Title: Homo sapiens CNIH1, Protein cornichon homolog 1

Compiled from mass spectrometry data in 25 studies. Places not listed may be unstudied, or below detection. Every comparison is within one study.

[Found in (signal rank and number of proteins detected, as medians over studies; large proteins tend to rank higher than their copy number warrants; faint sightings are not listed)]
- jejunal mucosa: no. 940 of 6400 (1 study)
- jejunal enteroids: no. 2000 of 6700 (1 study)
- jejunal enterocytes: no. 2200 of 6200 (1 study)
- sperm: no. 2200 of 5300 (2 studies, 860 to 3500)
- hepatocyte spheroids: no. 1800 of 3700 (1 study)
- A549 cells (Homo sapiens with Influenza A virus): no. 2400 of 5600 (1 study)
- hepatocytes: no. 2500 of 4800 (2 studies, 2200 to 2700)
- liver: no. 2500 of 4900 (3 studies, 1200 to 3000)
- organotypic epidermis: no. 3100 of 6700 (1 study)
- SaOS-2 cells: no. 3500 of 7000 (1 study)
- patient-derived tumoroids: no. 3400 of 6600 (1 study)
- OE33 cells: no. 3300 of 5500 (1 study)
- HEK293T cells: no. 4200 of 6400 (2 studies, 3800 to 4600)
- liver sinusoidal endothelial cells: no. 4400 of 6800 (1 study)
- iPSC-derived macrophages: no. 5100 of 9100 (1 study)

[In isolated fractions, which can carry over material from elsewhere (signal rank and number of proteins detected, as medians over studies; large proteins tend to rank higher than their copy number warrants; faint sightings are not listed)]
- IMR-5 cells, plasma membrane: no. 190 of 4500 (1 study)
- NB-EBC1 cells, plasma membrane: no. 260 of 5000 (1 study)
- SH-SY5Y cells, plasma membrane: no. 250 of 4600 (1 study)
- NBL-S cells, plasma membrane: no. 310 of 4800 (1 study)
- Kelly cells, plasma membrane: no. 310 of 3400 (1 study)
- NLF cells, plasma membrane: no. 420 of 4300 (1 study)
- NGP cells, plasma membrane: no. 780 of 5500 (1 study)
- SK-N-BE(2)-C cells, plasma membrane: no. 910 of 4900 (1 study)
- SK-N-AS cells, plasma membrane: no. 900 of 4400 (1 study)

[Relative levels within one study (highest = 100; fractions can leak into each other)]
- hepatocytes 100, liver sinusoidal endothelial cells 14, hepatic stellate cells 6
- PNT2 cells membranes 100, SK-BR-3 cells membranes 21, Caco-2 cells membranes 20

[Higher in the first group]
- cisplatin vs dimethylformamide vehicle — human A549 lung carcinoma cells — 2.9× (n=5)
- development group (neonates and infants) vs children and adults — brain microvessels isolated from post-mortem human cortex — 2.3× (n=10)
- 14 days of differentiation (PBS) vs undifferentiated — human neural stem cells differentiated in culture for 14 days vs human neural stem cells in culture — 1.9× (n=3)
- chronic heat stress 39 °C for 4 days vs 37 °C, Hsp90α knockout — human HEK293T cells — 1.6× (n=3)
- 10 µM TBBPA vs DMSO (8 days) — in vitro differentiated human SGBS adipocytes — 1.7× (n=4)

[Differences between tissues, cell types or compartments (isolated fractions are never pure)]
- fibroblasts vs embryonic stem cells — Homo sapiens — 2.3× higher (n=3)
- hepatic stellate cells vs hepatocytes — Homo sapiens — 8.4× lower (n=3)
- liver sinusoidal endothelial cells vs hepatocytes — Homo sapiens — 4.3× lower (n=3)